# Protein sts5 (sts5) in Schizosaccharomyces pombe

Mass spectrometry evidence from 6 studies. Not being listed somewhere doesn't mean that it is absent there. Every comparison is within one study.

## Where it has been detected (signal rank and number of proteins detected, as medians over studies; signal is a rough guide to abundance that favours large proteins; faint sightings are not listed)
• cultured cells [rank 1300 of 2400 (3 studies, 1200 to 1500)]

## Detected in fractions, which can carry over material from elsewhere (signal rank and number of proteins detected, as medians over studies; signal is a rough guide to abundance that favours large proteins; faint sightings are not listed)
• cultured cells, culture medium [rank 720 of 2800 (1 study)]

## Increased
• Schizosaccharomyces pombe whole-cell lysates | phosphate-free medium for 8 h vs before starvation | 1.4x
• Schizosaccharomyces pombe whole-cell lysates | phosphate-free medium for 12 h vs before starvation | 1.5x
• Schizosaccharomyces pombe whole-cell lysates | phosphate-free medium for 24 h vs before starvation | 1.7x

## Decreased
• culture medium of Schizosaccharomyces pombe cells grown in defined synthetic medium for 12 h | phosphate starvation for 12 h vs phosphate-replete medium | 3.2x (n=3)

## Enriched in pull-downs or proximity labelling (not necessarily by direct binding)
• anti-GFP pull-downs from fission yeast cells | Hap2-GFP pull-down vs untagged control | quantified only in Hap2-GFP bait (n=3)